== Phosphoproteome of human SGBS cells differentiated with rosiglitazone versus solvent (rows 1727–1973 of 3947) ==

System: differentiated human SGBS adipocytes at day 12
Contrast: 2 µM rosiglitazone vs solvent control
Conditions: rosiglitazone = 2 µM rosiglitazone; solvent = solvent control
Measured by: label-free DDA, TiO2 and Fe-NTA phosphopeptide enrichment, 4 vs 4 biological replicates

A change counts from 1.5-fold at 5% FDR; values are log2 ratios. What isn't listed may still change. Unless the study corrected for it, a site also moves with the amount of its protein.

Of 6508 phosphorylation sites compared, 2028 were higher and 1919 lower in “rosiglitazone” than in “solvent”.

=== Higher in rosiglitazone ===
TACC2 S2317 and/or S2321 [O95359]: +2.1, 4/4 agree, q=3e-07
TFE3 S556 [P19532]: +2.1, 4/4 agree, q=1e-06
TPD52L2 S19 and/or T23 [O43399]: +2.1, 4/4 agree, q=6e-05
GAPDH T184 [P04406]: +2.1, 4/4 agree, q=0.0006
ARHGEF2 S886 [Q92974]: +2.1, 4/4 agree, q=2e-05
AKT2 S447 [P31751]: +2.1, 4/4 agree, q=0.001
TBC1D24 S480 [Q9ULP9]: +2.0, 4/4 agree, q=0.003
PALM2AKAP2 S226 [Q9Y2D5]: +2.0, 4/4 agree, q=9e-06
LARP4 S722 [Q71RC2]: +2.0, 4/4 agree, q=1e-06
CAV2 S23 [P51636]: +2.0, 4/4 agree, q=0.0003
RAPH1 S1154 [Q70E73]: +2.0, 4/4 agree, q=0.02
ANXA2 T19 [P07355]: +2.0, 4/4 agree, q=3e-05
ARHGAP35 S1179 [Q9NRY4]: +2.0, 4/4 agree, q=0.01
STRN T143 [O43815]: +2.0, 4/4 agree, q=0.01
EPB41L1 S650 [Q9H4G0]: +2.0, 4/4 agree, q=0.01
EIF3A S584 [Q14152]: +2.0, 4/4 agree, q=0.0001
EEF1D T147 [P29692]: +2.0, 4/4 agree, q=0.0002
NRCAM S1226 [Q92823]: +2.0, 4/4 agree, q=7e-05
BCAS3 S850 [Q9H6U6]: +2.0, 4/4 agree, q=3e-06
PHRF1 S973 [Q9P1Y6]: +2.0, 4/4 agree, q=0.02
SART1 S474 and/or S486 [O43290]: +2.0, 4/4 agree, q=0.001
TJP2 S461 [Q9UDY2]: +2.0, 4/4 agree, q=0.0007
TFE3 S548 [P19532]: +2.0, 4/4 agree, q=4e-06
TBC1D5 S48 [Q92609]: +2.0, 4/4 agree, q=8e-06
SRRM2 S2684 [Q9UQ35]: +2.0, 4/4 agree, q=0.0002
MTRES1 S110 [Q9P0P8]: +2.0, 4/4 agree, q=9e-05
STARD3NL S39 [O95772]: +2.0, 3/3 agree, q=0.02
MTMR3 S633 [Q13615]: +2.0, 4/4 agree, q=0.0007
EEF1B2 S95 [P24534]: +2.0, 4/4 agree, q=0.0003
HEATR6 S643 [Q6AI08]: +2.0, 4/4 agree, q=8e-07
CAST S243 [P20810]: +2.0, 4/4 agree, q=3e-06
VIM S39 [P08670]: +2.0, 4/4 agree, q=0.0004
ABLIM3 S372 [O94929]: +2.0, 4/4 agree, q=4e-05
CD2AP S458 [Q9Y5K6]: +2.0, 4/4 agree, q=0.02
PCDH9 S932 [Q9HC56]: +2.0, 2/2 agree, q=0.007
SNTB2 S211 [Q13425]: +2.0, 3/3 agree, q=0.004
TNK2 T517 [Q07912]: +2.0, 4/4 agree, q=6e-05
PRR5 S310 [P85299]: +2.0, 4/4 agree, q=9e-05
FKBP15 S979 [Q5T1M5]: +2.0, 4/4 agree, q=0.0002
TNK2 Y827 and/or T829 [Q07912]: +2.0, 4/4 agree, q=6e-07
EEF1B2 T93 [P24534]: +2.0, 4/4 agree, q=0.0003
SIL1 S147 [Q9H173]: +2.0, 4/4 agree, q=3e-05
HNRNPC S299 [P07910]: +1.9, 4/4 agree, q=0.001
SRRM2 S1101 [Q9UQ35]: +1.9, 4/4 agree, q=0.003
SNX16 S29 [P57768]: +1.9, 4/4 agree, q=6e-06
EEF1B2 S90 [P24534]: +1.9, 4/4 agree, q=7e-05
PRKAR1B S83 [P31321]: +1.9, 4/4 agree, q=3e-07
BRD9 S588 [Q9H8M2]: +1.9, 4/4 agree, q=0.03
SPECC1L S887 [Q69YQ0]: +1.9, 4/4 agree, q=3e-06
SIK3 S978 [Q9Y2K2]: +1.9, 4/4 agree, q=0.001
TBC1D5 S43 [Q92609]: +1.9, 4/4 agree, q=9e-06
IRS1 S629 [P35568]: +1.9, 4/4 agree, q=4e-06
TACC2 S2072 and/or S2075 [O95359]: +1.9, 4/4 agree, q=0.0003
GPHN S194 [Q9NQX3]: +1.9, 4/4 agree, q=0.001
BCKDK S33 [O14874]: +1.9, 4/4 agree, q=1e-06
DOCK7 S1368 [Q96N67]: +1.9, 4/4 agree, q=0.0002
ANXA2 S18 [P07355]: +1.9, 4/4 agree, q=7e-05
TTC7B S160 [Q86TV6]: +1.9, 4/4 agree, q=2e-05
JMY S713 [Q8N9B5]: +1.9, 4/4 agree, q=0.04
PTPN12 T569 and/or S571 [Q05209]: +1.9, 4/4 agree, q=0.001
DOCK11 S12 [Q5JSL3]: +1.9, 4/4 agree, q=1e-06
PRKACA S339 [P17612]: +1.9, 4/4 agree, q=1e-05
AKT1S1 S183 [Q96B36]: +1.9, 4/4 agree, q=2e-05
KIAA1217 S169 [Q5T5P2]: +1.9, 4/4 agree, q=1e-06
ATXN2 S466 [Q99700]: +1.9, 4/4 agree, q=1e-06
DYNC1I2 S104 [Q13409]: +1.9, 4/4 agree, q=3e-05
HMOX1 S231 [P09601]: +1.9, 4/4 agree, q=6e-06
TBC1D4 S341 [O60343]: +1.9, 4/4 agree, q=8e-07
PARVA S19 [Q9NVD7]: +1.9, 4/4 agree, q=4e-05
HNRNPDL S241 [O14979]: +1.9, 4/4 agree, q=0.02
PRKAR1B S77 [P31321]: +1.9, 4/4 agree, q=4e-07
WDR11 S645 [Q9BZH6]: +1.9, 3/3 agree, q=0.006
SNUPN S75 [O95149]: +1.9, 4/4 agree, q=2e-05
ADCY6 S576 [O43306]: +1.9, 4/4 agree, q=4e-06
DHX9 S87 [Q08211]: +1.9, 4/4 agree, q=3e-06
EIF4EBP2 T50 [Q13542]: +1.9, 4/4 agree, q=2e-07
TBC1D10A S407 [Q9BXI6]: +1.9, 4/4 agree, q=2e-06
PLA2G4A S437 [P47712]: +1.9, 4/4 agree, q=9e-07
RTN4 S12 [Q9NQC3]: +1.9, 4/4 agree, q=3e-06
MMTAG2 T215 and/or S220 [Q9BU76]: +1.9, 4/4 agree, q=4e-06
ARID3A S119 [Q99856]: +1.9, 4/4 agree, q=5e-07
SVIL T852 [O95425]: +1.9, 4/4 agree, q=2e-07
ARHGEF17 S346 [Q96PE2]: +1.9, 4/4 agree, q=0.002
DENND4C S1278 [Q5VZ89]: +1.9, 4/4 agree, q=9e-07
SNTB1 S219 [Q13884]: +1.9, 4/4 agree, q=2e-07
CAMK2D S315 [Q13557]: +1.9, 4/4 agree, q=0.002
EHBP1 T785 [Q8NDI1]: +1.9, 4/4 agree, q=0.02
GAS2L1 S316 [Q99501]: +1.9, 4/4 agree, q=0.03
RBBP6 T984 [Q7Z6E9]: +1.9, 4/4 agree, q=0.0001
ITSN1 T1144 [Q15811]: +1.9, 4/4 agree, q=0.02
NSUN2 S456 [Q08J23]: +1.8, 4/4 agree, q=6e-05
EHBP1 S335 [Q8NDI1]: +1.8, 4/4 agree, q=2e-05
EHBP1 S339 [Q8NDI1]: +1.8, 4/4 agree, q=2e-05
RPLP2 S64 [P05387]: +1.8, 4/4 agree, q=0.04
ARAP1 S229 [Q96P48]: +1.8, 4/4 agree, q=2e-06
OGFR S315 [Q9NZT2]: +1.8, 4/4 agree, q=9e-06
SRRM2 S1132 [Q9UQ35]: +1.8, 3/3 agree, q=0.03
SLAIN2 S391 [Q9P270]: +1.8, 4/4 agree, q=0.0007
FXR1 S409 [P51114]: +1.8, 4/4 agree, q=1e-06
EIF4G1 S1231 [Q04637]: +1.8, 4/4 agree, q=3e-05
ATG4B S383 [Q9Y4P1]: +1.8, 4/4 agree, q=0.0001
MYH10 T1203 [P35580]: +1.8, 4/4 agree, q=0.05
NUP160 S1157 [Q12769]: +1.8, 4/4 agree, q=0.0008
ANXA2 S22 [P07355]: +1.8, 4/4 agree, q=8e-05
DAB2IP S971 [Q5VWQ8]: +1.8, 4/4 agree, q=0.001
SCFD1 S303 [Q8WVM8]: +1.8, 4/4 agree, q=8e-07
FUNDC1 S13 [Q8IVP5]: +1.8, 4/4 agree, q=7e-06
PLCB3 S537 [Q01970]: +1.8, 4/4 agree, q=9e-05
TAF12 S51 [Q16514]: +1.8, 4/4 agree, q=2e-05
LIMA1 S228 [Q9UHB6]: +1.8, 4/4 agree, q=4e-06
KDM5C S301 [P41229]: +1.8, 4/4 agree, q=0.002
COPRS S66 [Q9NQ92]: +1.8, 4/4 agree, q=1e-05
WDR93 S676 [Q6P2C0]: +1.8, 4/4 agree, q=9e-05
FERMT2 S351 [Q96AC1]: +1.8, 4/4 agree, q=7e-05
EEF1B2 S140 [P24534]: +1.8, 4/4 agree, q=0.001
EIF4EBP2 T36 and/or T37 and/or T45 [Q13542]: +1.8, 4/4 agree, q=3e-07
RNASEH2C S102 and/or T104 [Q8TDP1]: +1.8, 4/4 agree, q=6e-06
LMNA S632 [P02545]: +1.8, 4/4 agree, q=0.002
EIF4EBP2 T41 [Q13542]: +1.8, 4/4 agree, q=2e-07
TRA2A S236 [Q13595]: +1.8, 4/4 agree, q=0.0003
USP24 S2561 [Q9UPU5]: +1.8, 4/4 agree, q=5e-05
AFDN S216 [P55196]: +1.8, 4/4 agree, q=2e-05
INF2 T1179 [Q27J81]: +1.8, 4/4 agree, q=9e-06

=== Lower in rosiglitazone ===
NES S471 [P48681]: -1.7, 4/4 agree, q=5e-07
TNS1 S1504 [Q9HBL0]: -1.7, 4/4 agree, q=0.0005
SH3D19 S150 [Q5HYK7]: -1.7, 4/4 agree, q=4e-05
PSEN1 S43 [P49768]: -1.7, 4/4 agree, q=0.001
LMO7 S1563 [Q8WWI1]: -1.7, 2/2 agree, q=0.02
AHNAK T3716 [Q09666]: -1.7, 4/4 agree, q=2e-06
AHNAK S5841 [Q09666]: -1.7, 4/4 agree, q=1e-06
MAP4 S1073 [P27816]: -1.7, 4/4 agree, q=2e-05
MAP1B S1339 and/or T1341 [P46821]: -1.7, 4/4 agree, q=6e-06
RPS6KB1 S427 [P23443]: -1.7, 4/4 agree, q=0.0002
LIMCH1 T317 [Q9UPQ0]: -1.7, 4/4 agree, q=0.0002
MPRIP S977 [Q6WCQ1]: -1.7, 4/4 agree, q=3e-06
TNS1 Y1427 [Q9HBL0]: -1.7, 4/4 agree, q=6e-05
CAP1 S310 [Q01518]: -1.7, 4/4 agree, q=2e-05
DOCK5 T1808 [Q9H7D0]: -1.7, 4/4 agree, q=0.003
SMC4 S28 [Q9NTJ3]: -1.7, 4/4 agree, q=0.007
AHNAK S5782 [Q09666]: -1.7, 4/4 agree, q=5e-05
NUCB2 S332 [P80303]: -1.7, 4/4 agree, q=0.03
MAP1B S1330 [P46821]: -1.7, 4/4 agree, q=3e-06
FLNA S1734 [P21333]: -1.7, 3/3 agree, q=0.0001
PPP1R18 S224 [Q6NYC8]: -1.7, 4/4 agree, q=1e-06
PKN1 T774 [Q16512]: -1.7, 4/4 agree, q=1e-05
CAV1 S37 [Q03135]: -1.7, 4/4 agree, q=3e-05
NUCKS1 S79 [Q9H1E3]: -1.7, 4/4 agree, q=1e-05
PEAK1 S1148 [Q9H792]: -1.7, 4/4 agree, q=2e-07
EPS8 S476 [Q12929]: -1.7, 4/4 agree, q=0.005
ZYX S308 [Q15942]: -1.7, 4/4 agree, q=2e-05
ARHGAP21 S857 [Q5T5U3]: -1.7, 4/4 agree, q=7e-05
MAP1B S891 [P46821]: -1.7, 4/4 agree, q=4e-06
LMO7 S246 [Q8WWI1]: -1.7, 4/4 agree, q=2e-06
PTPN14 S432 [Q15678]: -1.7, 3/3 agree, q=0.002
CDC42EP1 S121 [Q00587]: -1.7, 4/4 agree, q=5e-05
ZDHHC5 T411 [Q9C0B5]: -1.6, 4/4 agree, q=0.002
CDK17 S137 [Q00537]: -1.6, 4/4 agree, q=9e-06
LMO7 S751 [Q8WWI1]: -1.6, 4/4 agree, q=1e-05
JCAD S1044 [Q9P266]: -1.6, 4/4 agree, q=6e-07
CARHSP1 T45 [Q9Y2V2]: -1.6, 4/4 agree, q=2e-05
SRRM2 S300 [Q9UQ35]: -1.6, 4/4 agree, q=0.0007
GIGYF1 S862 [O75420]: -1.6, 4/4 agree, q=0.0003
PTPRK S856 [Q15262]: -1.6, 4/4 agree, q=3e-05
EMD S54 [P50402]: -1.6, 4/4 agree, q=0.0003
AHNAK T158 [Q09666]: -1.6, 4/4 agree, q=8e-06
TLN1 S979 [Q9Y490]: -1.6, 4/4 agree, q=6e-05
SIPA1L1 S1528 [O43166]: -1.6, 4/4 agree, q=6e-05
ZYX S313 [Q15942]: -1.6, 4/4 agree, q=2e-05
LIMCH1 S973 [Q9UPQ0]: -1.6, 4/4 agree, q=7e-07
RNF185 T106 [Q96GF1]: -1.6, 4/4 agree, q=0.0003
MIA2 S1243 [Q96PC5]: -1.6, 4/4 agree, q=0.0003
CDR2L S179 [Q86X02]: -1.6, 4/4 agree, q=2e-05
CD44 S706 [P16070]: -1.6, 4/4 agree, q=3e-06
LMOD1 S508 [P29536]: -1.6, 4/4 agree, q=0.004
MPRIP T970 [Q6WCQ1]: -1.6, 4/4 agree, q=2e-06
DSP S2825 [P15924]: -1.6, 4/4 agree, q=9e-07
SRRM2 S846 [Q9UQ35]: -1.6, 4/4 agree, q=0.0003
EPB41L3 S92 [Q9Y2J2]: -1.6, 4/4 agree, q=3e-05
EPB41L3 S91 [Q9Y2J2]: -1.6, 4/4 agree, q=3e-05
SRGAP2 S724 [O75044]: -1.6, 4/4 agree, q=0.0002
TJP1 T1167 [Q07157]: -1.6, 3/3 agree, q=0.0003
ZYX T306 [Q15942]: -1.6, 4/4 agree, q=2e-05
LMO7 S1423 [Q8WWI1]: -1.6, 4/4 agree, q=1e-07
LMO7 S1493 [Q8WWI1]: -1.6, 4/4 agree, q=4e-05
AP1M1 T154 [Q9BXS5]: -1.6, 4/4 agree, q=2e-05
SPATA18 S507 and/or S509 [Q8TC71]: -1.6, 4/4 agree, q=3e-06
FLNA T2599 [P21333]: -1.6, 4/4 agree, q=2e-05
TCEAL3 S135 [Q969E4]: -1.6, 4/4 agree, q=8e-07
DENND5A T1079 and/or S1085 [Q6IQ26]: -1.6, 4/4 agree, q=6e-06
TNXA S142 [Q16473]: -1.6, 3/3 agree, q=3e-05
PRP4K S354 and/or S356 [Q13523]: -1.6, 4/4 agree, q=0.02
BICC1 S612 [Q9H694]: -1.6, 4/4 agree, q=0.02
TOP2B S1552 [Q02880]: -1.6, 4/4 agree, q=0.0003
PXN T136 [P49023]: -1.6, 4/4 agree, q=0.0003
ZNHIT6 S25 [Q9NWK9]: -1.6, 3/3 agree, q=0.0002
SRFBP1 S203 [Q8NEF9]: -1.6, 4/4 agree, q=0.0005
KSR1 S406 [Q8IVT5]: -1.6, 4/4 agree, q=4e-07
ERCC6 S1345 [Q03468]: -1.6, 4/4 agree, q=0.001
PHLDB2 S468 [Q86SQ0]: -1.6, 4/4 agree, q=2e-05
PDLIM2 S134 [Q96JY6]: -1.6, 4/4 agree, q=4e-05
NUCKS1 S73 [Q9H1E3]: -1.6, 4/4 agree, q=2e-05
NUCKS1 S75 [Q9H1E3]: -1.6, 4/4 agree, q=1e-05
PAWR T163 [Q96IZ0]: -1.6, 4/4 agree, q=3e-05
WIZ S1012 and/or S1017 [O95785]: -1.6, 4/4 agree, q=0.0002
METTL16 S329 [Q86W50]: -1.6, 4/4 agree, q=0.0003
DKC1 T497 [O60832]: -1.6, 4/4 agree, q=1e-05
SORBS2 S1017 [O94875]: -1.6, 4/4 agree, q=3e-05
DPYSL3 T514 and/or S518 [Q14195]: -1.6, 4/4 agree, q=5e-06
XRCC6 S477 [P12956]: -1.6, 3/3 agree, q=0.005
GAPVD1 S466 [Q14C86]: -1.6, 4/4 agree, q=0.0001
TLN1 S2162 [Q9Y490]: -1.6, 4/4 agree, q=2e-05
SYNPO2 S604 [Q9UMS6]: -1.6, 4/4 agree, q=4e-06
TRIP10 S296 [Q15642]: -1.6, 4/4 agree, q=3e-07
IWS1 S377 [Q96ST2]: -1.6, 4/4 agree, q=8e-05
STXBP5 S785 [Q5T5C0]: -1.6, 4/4 agree, q=3e-05
STXBP5 S782 and/or T784 [Q5T5C0]: -1.6, 4/4 agree, q=4e-05
PACS1 S529 [Q6VY07]: -1.6, 4/4 agree, q=0.004
SH3PXD2B S491 [A1X283]: -1.6, 4/4 agree, q=7e-05
ARHGEF17 T1991 [Q96PE2]: -1.6, 4/4 agree, q=8e-05
NCOR2 S2223 [Q9Y618]: -1.6, 4/4 agree, q=6e-06
LRP1 S4523 [Q07954]: -1.6, 4/4 agree, q=0.002
RRAS2 S186 [P62070]: -1.6, 4/4 agree, q=2e-06
STT3B S498 [Q8TCJ2]: -1.6, 4/4 agree, q=0.003
DMD S3623 [P11532]: -1.6, 4/4 agree, q=1e-05
SLC9A1 S787 [P19634]: -1.6, 4/4 agree, q=0.0001
SPAG9 S728 [O60271]: -1.6, 4/4 agree, q=2e-06
PACS1 S381 [Q6VY07]: -1.5, 4/4 agree, q=0.001
ERCC6 S429 and/or S430 [Q03468]: -1.5, 3/3 agree, q=0.02
LYSMD3 S55 [Q7Z3D4]: -1.5, 4/4 agree, q=9e-05
MAP1B S1620 [P46821]: -1.5, 4/4 agree, q=9e-05
PPP1R14A S134 [Q96A00]: -1.5, 4/4 agree, q=1e-06
NES S768 [P48681]: -1.5, 4/4 agree, q=4e-07
PTPN21 S637 [Q16825]: -1.5, 4/4 agree, q=0.0004
TLN1 S1589 [Q9Y490]: -1.5, 3/3 agree, q=0.02
CCDC88A S1702 [Q3V6T2]: -1.5, 4/4 agree, q=0.002
DST T2211 and/or S2215 [Q03001]: -1.5, 4/4 agree, q=1e-05
PELP1 S477 [Q8IZL8]: -1.5, 4/4 agree, q=3e-05
DSP S2820 and/or S2821 [P15924]: -1.5, 4/4 agree, q=2e-06
SH2D3A S547 [Q9BRG2]: -1.5, 4/4 agree, q=3e-06
PALLD S684 [Q8WX93]: -1.5, 4/4 agree, q=0.0005
TNC S72 [P24821]: -1.5, 4/4 agree, q=2e-05
MPRIP S993 [Q6WCQ1]: -1.5, 4/4 agree, q=0.0003
MAP4K3 S329 [Q8IVH8]: -1.5, 4/4 agree, q=3e-05
PPP1R12A T443 [O14974]: -1.5, 4/4 agree, q=0.0005
SORBS2 T277 [O94875]: -1.5, 4/4 agree, q=8e-07
SRGAP1 S835 [Q7Z6B7]: -1.5, 4/4 agree, q=8e-06
VCL S721 [P18206]: -1.5, 4/4 agree, q=2e-07